# Slc26a2 (Sulfate transporter), Rattus norvegicus [O70531]

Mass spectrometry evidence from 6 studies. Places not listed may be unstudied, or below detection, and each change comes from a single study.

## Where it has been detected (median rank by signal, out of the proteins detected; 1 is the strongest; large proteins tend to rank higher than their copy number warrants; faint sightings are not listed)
  INS-1E cells	rank 2900 of 10000 (1 study)
  INS-1 832/13 cells	rank 2100 of 3200 (1 study)
  RCS cells	rank 2200 of 3400 (1 study)

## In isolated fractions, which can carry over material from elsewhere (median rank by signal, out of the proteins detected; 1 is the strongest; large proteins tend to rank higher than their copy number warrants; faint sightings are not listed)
  INS-1E cells, nucleus	rank 1500 of 9300 (1 study)
  INS-1E cells, membranes	rank 2200 of 9300 (1 study)

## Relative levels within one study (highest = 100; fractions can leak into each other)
  fractions of INS-1E cells: nucleus 100, membranes 53, whole 37, cytoplasm 2

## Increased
  NHE6 knockout vs wild type [hippocampus of young (1.5-month-old) male rats]: 1.7× (n=7)
  6 days of differentiation vs undifferentiated [primary oligodendrocyte precursor cells from neonatal rat cortex, differentiated in culture]: 3.9× (n=2)
  3D spheroid culture vs 2D monolayer culture [primary cells from DMBA-induced mammary tumours of female Wistar rats, expanded in culture]: 2.5× (n=5)

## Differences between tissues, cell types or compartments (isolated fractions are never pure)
  cytoplasm vs total lysate [Rattus norvegicus INS-1E cells]: 28× lower (n=3)
  nucleus vs total lysate [Rattus norvegicus INS-1E cells]: 2.6× higher (n=3)